Fundc1, FUN14 domain-containing protein 1, Rattus norvegicus

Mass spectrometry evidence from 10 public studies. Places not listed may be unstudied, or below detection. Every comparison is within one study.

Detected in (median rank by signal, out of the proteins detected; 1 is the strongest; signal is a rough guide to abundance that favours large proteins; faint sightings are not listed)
- right ventricle; rank 2000 of 5300 (1 study)
- left ventricle; rank 2200 of 5400 (1 study)
- left atrium; rank 2700 of 5600 (1 study)
- heart left ventricle; rank 2100 of 3400 (1 study)
- right atrium; rank 2800 of 5700 (1 study)
- cultured neuronal cells; rank 3700 of 6300 (1 study)
- heart; rank 3900 of 6500 (2 studies, 3300 to 4600)
- brain; rank 4000 of 5800 (2 studies, 2300 to 5700)
- hippocampus; rank 5100 of 8900 (2 studies, 3900 to 6200)
- INS-1E cells; rank 6400 of 10000 (1 study)

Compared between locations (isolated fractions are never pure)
- right atrium vs right ventricle — heart tissue of rats — 2.2x lower (n=3)